St8sia3 (ST8 alpha-N-acetyl-neuraminide alpha-2,8-sialyltransferase 3) in Rattus norvegicus [G3V8D0]

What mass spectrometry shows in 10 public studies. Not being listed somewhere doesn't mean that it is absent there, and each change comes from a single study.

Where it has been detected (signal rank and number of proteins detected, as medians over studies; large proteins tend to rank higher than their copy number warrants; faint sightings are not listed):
neurointermediate lobe of pituitary [rank 2700 of 7400 (2 studies, 2400 to 2900)]
INS-1E cells [rank 3500 of 10000 (1 study)]
cultured neuronal cells [rank 3000 of 6300 (1 study)]
liver [rank 3200 of 5600 (2 studies, 1500 to 4800)]
frontal cortex [rank 3500 of 6700 (1 study)]
hippocampus [rank 5100 of 8000 (3 studies, 3500 to 5200)]

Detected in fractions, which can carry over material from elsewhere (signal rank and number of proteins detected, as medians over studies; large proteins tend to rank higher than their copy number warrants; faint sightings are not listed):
cultured neuronal cells, culture medium [rank 820 of 2900 (1 study)]
INS-1E cells, membranes [rank 1800 of 9300 (1 study)]
INS-1E cells, nucleus [rank 2400 of 9300 (1 study)]

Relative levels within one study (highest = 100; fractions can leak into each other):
fractions of INS-1E cells: membranes 100, nucleus 77, whole 39

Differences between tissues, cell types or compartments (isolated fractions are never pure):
membrane fraction vs total lysate, in Rattus norvegicus INS-1E cells: 2× higher (n=3)
nucleus vs total lysate, in Rattus norvegicus INS-1E cells: 1.8× higher (n=3)